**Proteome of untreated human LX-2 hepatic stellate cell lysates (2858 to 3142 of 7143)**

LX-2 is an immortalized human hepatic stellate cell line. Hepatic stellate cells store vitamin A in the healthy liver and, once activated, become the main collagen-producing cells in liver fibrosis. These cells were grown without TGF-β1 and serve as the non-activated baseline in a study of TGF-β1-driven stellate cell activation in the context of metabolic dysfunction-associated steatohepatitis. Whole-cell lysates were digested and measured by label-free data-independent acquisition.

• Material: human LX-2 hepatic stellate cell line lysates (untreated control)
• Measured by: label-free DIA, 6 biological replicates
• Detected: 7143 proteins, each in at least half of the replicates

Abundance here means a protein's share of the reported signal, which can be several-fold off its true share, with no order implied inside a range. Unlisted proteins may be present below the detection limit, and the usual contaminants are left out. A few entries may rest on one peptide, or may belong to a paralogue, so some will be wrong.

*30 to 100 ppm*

| gene | accession | description |
| --- | --- | --- |
| AACS | Q86V21 | Acetoacetyl-CoA synthetase |
| AAGAB | Q6PD74 | Alpha- and gamma-adaptin-binding protein p34 |
| AARS2 | Q5JTZ9 | Alanine--tRNA ligase, mitochondrial |
| AARSD1 | Q9BTE6 | Alanyl-tRNA editing protein Aarsd1 |
| ABCD3 | P28288 | ATP-binding cassette sub-family D member 3 |
| ACAA1 | P09110 | 3-ketoacyl-CoA thiolase, peroxisomal |
| ACAP2 | Q15057 | Arf-GAP with coiled-coil, ANK repeat and PH domain-containing protein 2 |
| ADAM17 | P78536 | Disintegrin and metalloproteinase domain-containing protein 17 |
| ADGRE5 | P48960 | Adhesion G protein-coupled receptor E5 |
| ADPGK | Q9BRR6 | ADP-dependent glucokinase |
| AGO2 | Q9UKV8 | Protein argonaute-2 |
| AGRN | O00468 | Agrin |
| ALDH6A1 | Q02252 | Methylmalonate-semialdehyde/malonate-semialdehyde dehydrogenase [acylating], mitochondrial |
| ALG2 | Q9H553 | Alpha-1,3/1,6-mannosyltransferase ALG2 |
| AMDHD2 | Q9Y303 | N-acetylglucosamine-6-phosphate deacetylase |
| APP | P05067 | Amyloid-beta precursor protein |
| ARFGAP3 | Q9NP61 | ADP-ribosylation factor GTPase-activating protein 3 |
| ARHGAP35 | Q9NRY4 | Rho GTPase-activating protein 35 |
| ARMCX3 | Q9UH62 | Armadillo repeat-containing X-linked protein 3 |
| ASXL1 | Q8IXJ9 | Polycomb group protein ASXL1 |
| ATAD3B | Q5T9A4 | ATPase family AAA domain-containing protein 3B |
| ATG7 | O95352 | Ubiquitin-like modifier-activating enzyme ATG7 |
| ATP6V1F | Q16864 | V-type proton ATPase subunit F |
| AURKA | O14965 | Aurora kinase A |
| BACC1 | Q8IXM2 | BPTF-associated chromatin complex component 1 |
| BCKDHB | P21953 | 2-oxoisovalerate dehydrogenase subunit beta, mitochondrial |
| BCKDK | O14874 | Branched-chain alpha-ketoacid dehydrogenase kinase |
| BCL10 | O95999 | B-cell lymphoma/leukemia 10 |
| BET1 | O15155 | BET1 homolog |
| BLOC1S2 | Q6QNY1 | Biogenesis of lysosome-related organelles complex 1 subunit 2 |
| C9orf78 | Q9NZ63 | Splicing factor C9orf78 |
| CADM4 | Q8NFZ8 | Cell adhesion molecule 4 |
| CAMSAP1 | Q5T5Y3 | Calmodulin-regulated spectrin-associated protein 1 |
| CANT1 | Q8WVQ1 | Soluble calcium-activated nucleotidase 1 |
| CCDC12 | Q8WUD4 | Coiled-coil domain-containing protein 12 |
| CCDC25 | Q86WR0 | Coiled-coil domain-containing protein 25 |
| CCDC93 | Q567U6 | Coiled-coil domain-containing protein 93 |
| CDC42BPB | Q9Y5S2 | Serine/threonine-protein kinase MRCK beta |
| CDK5 | Q00535 | Cyclin-dependent kinase 5 |
| CDK5RAP3 | Q96JB5 | CDK5 regulatory subunit-associated protein 3 |
| CENPX | A8MT69 | Centromere protein X |
| CHLSN | Q9BRJ6 | Protein cholesin |
| CHTOP | Q9Y3Y2 | Chromatin target of PRMT1 protein |
| CISD1 | Q9NZ45 | CDGSH iron-sulfur domain-containing protein 1 |
| CLCC1 | Q96S66 | Chloride channel CLIC-like protein 1 |
| CLCN7 | P51798 | H(+)/Cl(-) exchange transporter 7 |
| CLPB | Q9H078 | Mitochondrial disaggregase |
| CNIH4 | Q9P003 | Protein cornichon homolog 4 |
| CNOT3 | O75175 | CCR4-NOT transcription complex subunit 3 |
| CNOT7 | Q9UIV1 | CCR4-NOT transcription complex subunit 7 |
| COG3 | Q96JB2 | Conserved oligomeric Golgi complex subunit 3 |
| COL6A1 | P12109 | Collagen alpha-1(VI) chain |
| COMMD1 | Q8N668 | COMM domain-containing protein 1 |
| COMMD2 | Q86X83 | COMM domain-containing protein 2 |
| COMMD4 | Q9H0A8 | COMM domain-containing protein 4 |
| COX11 | Q9Y6N1 | Cytochrome c oxidase assembly protein COX11, mitochondrial |
| COX20 | Q5RI15 | Cytochrome c oxidase assembly protein COX20, mitochondrial |
| CPSF4 | O95639 | Cleavage and polyadenylation specificity factor subunit 4 |
| CREG1 | O75629 | Protein CREG1 |
| CRIPT | Q9P021 | Cysteine-rich PDZ-binding protein |
| CRTC1 | Q6UUV9 | CREB-regulated transcription coactivator 1 |
| CRTC3 | Q6UUV7 | CREB-regulated transcription coactivator 3 |
| CSNK1A1 | P48729 | Casein kinase I isoform alpha |
| CTTNBP2NL | Q9P2B4 | CTTNBP2 N-terminal-like protein |
| DAP | P51397 | Death-associated protein 1 |
| DCAF11 | Q8TEB1 | DDB1- and CUL4-associated factor 11 |
| DCUN1D1 | Q96GG9 | DCN1-like protein 1 |
| DDX21 | Q9NR30 | Nucleolar RNA helicase 2 |
| DEGS1 | O15121 | Sphingolipid delta(4)-desaturase DES1 |
| DERA | Q9Y315 | Deoxyribose-phosphate aldolase |
| DHRS4 | Q9BTZ2 | Dehydrogenase/reductase SDR family member 4 |
| DHRS7B | Q6IAN0 | Dehydrogenase/reductase SDR family member 7B |
| DHX36 | Q9H2U1 | ATP-dependent DNA/RNA helicase DHX36 |
| DHX57 | Q6P158 | Putative ATP-dependent RNA helicase DHX57 |
| DIAPH3 | Q9NSV4 | Protein diaphanous homolog 3 |
| DNAJC3 | Q13217 | DnaJ homolog subfamily C member 3 |
| DUSP23 | Q9BVJ7 | Dual specificity protein phosphatase 23 |
| DYNLT3 | P51808 | Dynein light chain Tctex-type 3 |
| DYSF | O75923 | Dysferlin |
| EBNA1BP2 | Q99848 | Probable rRNA-processing protein EBP2 |
| EIF2B2 | P49770 | Translation initiation factor eIF2B subunit beta |
| ELP2 | Q6IA86 | Elongator complex protein 2 |
| ENY2 | Q9NPA8 | Transcription and mRNA export factor ENY2 |
| EPG5 | Q9HCE0 | Ectopic P granules protein 5 homolog |
| EPN1 | Q9Y6I3 | Epsin-1 |
| ERGIC2 | Q96RQ1 | Endoplasmic reticulum-Golgi intermediate compartment protein 2 |
| ERGIC3 | Q9Y282 | Endoplasmic reticulum-Golgi intermediate compartment protein 3 |
| EXOSC3 | Q9NQT5 | Exosome complex component RRP40 |
| EXT1 | Q16394 | Exostosin-1 |
| FAM114A2 | Q9NRY5 | Protein FAM114A2 |
| FAM136A | Q96C01 | Protein FAM136A |
| FAM98A | Q8NCA5 | Protein FAM98A |
| FANCI | Q9NVI1 | Fanconi anemia group I protein |
| FHOD1 | Q9Y613 | FH1/FH2 domain-containing protein 1 |
| FIP1L1 | Q6UN15 | Pre-mRNA 3'-end-processing factor FIP1 |
| FKBP15 | Q5T1M5 | FK506-binding protein 15 |
| FLOT1 | O75955 | Flotillin-1 |
| FLYWCH2 | Q96CP2 | FLYWCH family member 2 |
| FTO | Q9C0B1 | Alpha-ketoglutarate-dependent dioxygenase FTO |
| FZD2 | Q14332 | Frizzled-2 |
| G6PC3 | Q9BUM1 | Glucose-6-phosphatase 3 |
| GAA | P10253 | Lysosomal alpha-glucosidase |
| GEMIN4 | P57678 | Gem-associated protein 4 |
| GFPT2 | O94808 | Glutamine--fructose-6-phosphate aminotransferase [isomerizing] 2 |
| GINS2 | Q9Y248 | DNA replication complex GINS protein PSF2 |
| GNG2 | P59768 | Guanine nucleotide-binding protein G(I)/G(S)/G(O) subunit gamma-2 |
| GOLT1B | Q9Y3E0 | Vesicle transport protein GOT1B |
| GOSR1 | O95249 | Golgi SNAP receptor complex member 1 |
| GPAA1 | O43292 | GPI-anchor transamidase component GPAA1 |
| GPD1L | Q8N335 | Glycerol-3-phosphate dehydrogenase 1-like protein |
| GSK3B | P49841 | Glycogen synthase kinase-3 beta |
| GTF2A2 | P52657 | Transcription initiation factor IIA subunit 2 |
| GTF3C5 | Q9Y5Q8 | General transcription factor 3C polypeptide 5 |
| GYS1 | P13807 | Glycogen [starch] synthase, muscle |
| HCCS | P53701 | Holocytochrome c-type synthase |
| HDAC6 | Q9UBN7 | Protein deacetylase HDAC6 |
| HEATR6 | Q6AI08 | HEAT repeat-containing protein 6 |
| HEXIM1 | O94992 | Protein HEXIM1 |
| HMOX1 | P09601 | Heme oxygenase 1 |
| HSPA4L | O95757 | Heat shock 70 kDa protein 4L |
| HTT | P42858 | Huntingtin |
| IKBKG | Q9Y6K9 | NF-kappa-B essential modulator |
| ILVBL | A1L0T0 | 2-hydroxyacyl-CoA lyase 2 |
| INPPL1 | O15357 | Phosphatidylinositol 3,4,5-trisphosphate 5-phosphatase 2 |
| IQSEC1 | Q6DN90 | IQ motif and SEC7 domain-containing protein 1 |
| ITCH | Q96J02 | E3 ubiquitin-protein ligase Itchy homolog |
| JAK1 | P23458 | Tyrosine-protein kinase JAK1 |
| KCTD9 | Q7L273 | BTB/POZ domain-containing protein KCTD9 |
| KDM1A | O60341 | Lysine-specific histone demethylase 1A |
| KDSR | Q06136 | 3-ketodihydrosphingosine reductase |
| KIFBP | Q96EK5 | KIF-binding protein |
| KIFC1 | Q9BW19 | Kinesin-like protein KIFC1 |
| LAMA5 | O15230 | Laminin subunit alpha-5 |
| LARS2 | Q15031 | Leucine--tRNA ligase, mitochondrial |
| LDAH | Q9H6V9 | Lipid droplet-associated hydrolase |
| LEO1 | Q8WVC0 | RNA polymerase-associated protein LEO1 |
| LIG3 | P49916 | DNA ligase 3 |
| LRRC57 | Q8N9N7 | Leucine-rich repeat-containing protein 57 |
| LYPLAL1 | Q5VWZ2 | Lysophospholipase-like protein 1 |
| MAN2A1 | Q16706 | Alpha-mannosidase 2 |
| MAPKAPK5 | Q8IW41 | MAP kinase-activated protein kinase 5 |
| MEAK7 | Q6P9B6 | MTOR-associated protein MEAK7 |
| METTL26 | Q96S19 | Methyltransferase-like 26 |
| MGAT2 | Q10469 | Alpha-1,6-mannosyl-glycoprotein 2-beta-N-acetylglucosaminyltransferase |
| MLF2 | Q15773 | Myeloid leukemia factor 2 |
| MMP14 | P50281 | Matrix metalloproteinase-14 |
| MMUT | P22033 | Methylmalonyl-CoA mutase, mitochondrial |
| MOB4 | Q9Y3A3 | MOB-like protein phocein |
| MOSPD2 | Q8NHP6 | Motile sperm domain-containing protein 2 |
| MPP1 | Q00013 | 55 kDa erythrocyte membrane protein |
| MRPL19 | P49406 | Large ribosomal subunit protein bL19m |
| MRPL22 | Q9NWU5 | Large ribosomal subunit protein uL22m |
| MRPL27 | Q9P0M9 | Large ribosomal subunit protein bL27m |
| MRPL37 | Q9BZE1 | Large ribosomal subunit protein mL37 |
| MRPL49 | Q13405 | Large ribosomal subunit protein mL49 |
| MRPL9 | Q9BYD2 | Large ribosomal subunit protein bL9m |
| MRPS21 | P82921 | Small ribosomal subunit protein bS21m |
| MRPS25 | P82663 | Small ribosomal subunit protein mS25 |
| MRPS5 | P82675 | Small ribosomal subunit protein uS5m |
| MRTFB | Q9ULH7 | Myocardin-related transcription factor B |
| MTCL2 | O94964 | Microtubule cross-linking factor 2 |
| MYEF2 | Q9P2K5 | Myelin expression factor 2 |
| MYH11 | P35749 | Myosin-11 |
| NAGA | P17050 | Alpha-N-acetylgalactosaminidase |
| NARS2 | Q96I59 | Asparaginyl-tRNA synthetase |
| NDUFB4 | O95168 | NADH dehydrogenase [ubiquinone] 1 beta subcomplex subunit 4 |
| NDUFB5 | O43674 | NADH dehydrogenase [ubiquinone] 1 beta subcomplex subunit 5, mitochondrial |
| NDUFS8 | O00217 | NADH dehydrogenase [ubiquinone] iron-sulfur protein 8, mitochondrial |
| NEDD4 | P46934 | E3 ubiquitin-protein ligase NEDD4 |
| NEK9 | Q8TD19 | Serine/threonine-protein kinase Nek9 |
| NEMP1 | O14524 | Nuclear envelope integral membrane protein 1 |
| NFYC | Q13952 | Nuclear transcription factor Y subunit gamma |
| NIPSNAP3A | Q9UFN0 | Protein NipSnap homolog 3A |
| NLN | Q9BYT8 | Neurolysin, mitochondrial |
| NOSIP | Q9Y314 | Nitric oxide synthase-interacting protein |
| NR2C2AP | Q86WQ0 | Nuclear receptor 2C2-associated protein |
| NT5C2 | P49902 | Cytosolic purine 5'-nucleotidase |
| NT5E | P21589 | 5'-nucleotidase |
| NUB1 | Q9Y5A7 | NEDD8 ultimate buster 1 |
| NUP205 | Q92621 | Nuclear pore complex protein Nup205 |
| NUP85 | Q9BW27 | Nuclear pore complex protein Nup85 |
| NUP88 | Q99567 | Nuclear pore complex protein Nup88 |
| NUSAP1 | Q9BXS6 | Nucleolar and spindle-associated protein 1 |
| OAS3 | Q9Y6K5 | 2'-5'-oligoadenylate synthase 3 |
| OCRL | Q01968 | Inositol polyphosphate 5-phosphatase OCRL |
| ORC2 | Q13416 | Origin recognition complex subunit 2 |
| ORC3 | Q9UBD5 | Origin recognition complex subunit 3 |
| P3H4 | Q92791 | Endoplasmic reticulum protein SC65 |
| PACSIN3 | Q9UKS6 | Protein kinase C and casein kinase substrate in neurons protein 3 |
| PECR | Q9BY49 | Peroxisomal trans-2-enoyl-CoA reductase |
| PFDN4 | Q9NQP4 | Prefoldin subunit 4 |
| PHF2 | O75151 | Lysine-specific demethylase PHF2 |
| PIP4K2A | P48426 | Phosphatidylinositol 5-phosphate 4-kinase type-2 alpha |
| PITRM1 | Q5JRX3 | Presequence protease, mitochondrial |
| PLK1 | P53350 | Serine/threonine-protein kinase PLK1 |
| PLRG1 | O43660 | Pleiotropic regulator 1 |
| POLR1C | O15160 | DNA-directed RNA polymerases I and III subunit RPAC1 |
| POLR2H | P52434 | DNA-directed RNA polymerases I, II, and III subunit RPABC3 |
| POLR3C | Q9BUI4 | DNA-directed RNA polymerase III subunit RPC3 |
| PON2 | Q15165 | Serum paraoxonase/arylesterase 2 |
| PPFIA1 | Q13136 | Liprin-alpha-1 |
| PPIF | P30405 | Peptidyl-prolyl cis-trans isomerase F, mitochondrial |
| PPIL3 | Q9H2H8 | Peptidyl-prolyl cis-trans isomerase-like 3 |
| PPP1R10 | Q96QC0 | Serine/threonine-protein phosphatase 1 regulatory subunit 10 |
| PPP1R13L | Q8WUF5 | RelA-associated inhibitor |
| PRKRA | O75569 | Interferon-inducible double-stranded RNA-dependent protein kinase activator A |
| PTPN14 | Q15678 | Tyrosine-protein phosphatase non-receptor type 14 |
| PWP1 | Q13610 | Periodic tryptophan protein 1 homolog |
| RAB27A | P51159 | Ras-related protein Rab-27A |
| RALYL | Q86SE5 | RNA-binding Raly-like protein |
| RANBP2 | P49792 | E3 SUMO-protein ligase RanBP2 |
| RANBP9 | Q96S59 | Ran-binding protein 9 |
| RBM22 | Q9NW64 | Pre-mRNA-splicing factor RBM22 |
| RBM26 | Q5T8P6 | RNA-binding protein 26 |
| RETSAT | Q6NUM9 | All-trans-retinol 13,14-reductase |
| RNF214 | Q8ND24 | RING finger protein 214 |
| RNF31 | Q96EP0 | E3 ubiquitin-protein ligase RNF31 |
| RSBN1L | Q6PCB5 | Lysine-specific demethylase RSBN1L |
| SCAMP2 | O15127 | Secretory carrier-associated membrane protein 2 |
| SCD | O00767 | Stearoyl-CoA desaturase |
| SCRIB | Q14160 | Protein scribble homolog |
| SCYL2 | Q6P3W7 | SCY1-like protein 2 |
| SDHAF2 | Q9NX18 | Succinate dehydrogenase assembly factor 2, mitochondrial |
| SEC14L2 | O76054 | SEC14-like protein 2 |
| SEH1L | Q96EE3 | Nucleoporin SEH1 |
| SELENOI | Q9C0D9 | Ethanolaminephosphotransferase 1 |
| SGSH | P51688 | N-sulphoglucosamine sulphohydrolase |
| SGTB | Q96EQ0 | Small glutamine-rich tetratricopeptide repeat-containing protein beta |
| SH3BP1 | Q9Y3L3 | SH3 domain-binding protein 1 |
| SKA3 | Q8IX90 | Spindle and kinetochore-associated protein 3 |
| SLC12A9 | Q9BXP2 | Solute carrier family 12 member 9 |
| SLC20A1 | Q8WUM9 | Sodium-dependent phosphate transporter 1 |
| SMARCA4 | P51532 | SWI/SNF-related matrix-associated actin-dependent regulator of chromatin subfamily A member 4 |
| SMIM20 | Q8N5G0 | Small integral membrane protein 20 |
| SMURF2 | Q9HAU4 | E3 ubiquitin-protein ligase SMURF2 |
| SNX17 | Q15036 | Sorting nexin-17 |
| SOS1 | Q07889 | Son of sevenless homolog 1 |
| SREK1 | Q8WXA9 | Splicing regulatory glutamine/lysine-rich protein 1 |
| SRP19 | P09132 | Signal recognition particle 19 kDa protein |
| SRSF5 | Q13243 | Serine/arginine-rich splicing factor 5 |
| SSH3 | Q8TE77 | Protein phosphatase Slingshot homolog 3 |
| STARD13 | Q9Y3M8 | StAR-related lipid transfer protein 13 |
| STK26 | Q9P289 | Serine/threonine-protein kinase 26 |
| STX5 | Q13190 | Syntaxin-5 |
| STX8 | Q9UNK0 | Syntaxin-8 |
| SYMPK | Q92797 | Symplekin |
| SYNGR1 | O43759 | Synaptogyrin-1 |
| SYNGR2 | O43760 | Synaptogyrin-2 |
| SYNJ2BP | P57105 | Synaptojanin-2-binding protein |
| SZRD1 | Q7Z422 | SUZ RNA-binding domain-containing |
| TAF4 | O00268 | Transcription initiation factor TFIID subunit 4 |
| TDRD7 | Q8NHU6 | Tudor domain-containing protein 7 |
| THOC3 | Q96J01 | THO complex subunit 3 |
| TLN2 | Q9Y4G6 | Talin-2 |
| TMEM106B | Q9NUM4 | Transmembrane protein 106B |
| TMEM165 | Q9HC07 | Putative divalent cation/proton antiporter TMEM165 |
| TMEM245 | Q9H330 | Transmembrane protein 245 |
| TMEM41B | Q5BJD5 | Transmembrane protein 41B |
| TMX2 | Q9Y320 | Thioredoxin-related transmembrane protein 2 |
| TRIM4 | Q9C037 | E3 ubiquitin-protein ligase TRIM4 |
| TRIM56 | Q9BRZ2 | E3 ubiquitin-protein ligase TRIM56 |
| TRIR | Q9BQ61 | Telomerase RNA component interacting RNase |
| TRMT1L | Q7Z2T5 | tRNA (guanine(27)-N(2))-dimethyltransferase |
| TSC22D4 | Q9Y3Q8 | TSC22 domain family protein 4 |
| TSEN15 | Q8WW01 | tRNA-splicing endonuclease subunit Sen15 |
| TSNAX | Q99598 | Translin-associated protein X |
| TTK | P33981 | Dual specificity protein kinase TTK |
| UBASH3B | Q8TF42 | Ubiquitin-associated and SH3 domain-containing protein B |
| UBE2D1 | P51668 | Ubiquitin-conjugating enzyme E2 D1 |
| UBE2G2 | P60604 | Ubiquitin-conjugating enzyme E2 G2 |
| UBE2H | P62256 | Ubiquitin-conjugating enzyme E2 H |
| USP24 | Q9UPU5 | Ubiquitin carboxyl-terminal hydrolase 24 |
| VPS33A | Q96AX1 | Vacuolar protein sorting-associated protein 33A |
| WAPL | Q7Z5K2 | Wings apart-like protein homolog |
| WASHC2A | Q641Q2 | WASH complex subunit 2A |
| WASHC4 | Q2M389 | WASH complex subunit 4 |
| WASHC5 | Q12768 | WASH complex subunit 5 |
| WDR11 | Q9BZH6 | WD repeat-containing protein 11 |
| XAB2 | Q9HCS7 | Pre-mRNA-splicing factor SYF1 |
| ZDHHC20 | Q5W0Z9 | Palmitoyltransferase ZDHHC20 |
| ZNF638 | Q14966 | Zinc finger protein 638 |
| ZNF830 | Q96NB3 | Zinc finger protein 830 |
| ZNRD2 | O60232 | Protein ZNRD2 |
| ZNRF2 | Q8NHG8 | E3 ubiquitin-protein ligase ZNRF2 |
| ZW10 | O43264 | Centromere/kinetochore protein zw10 homolog |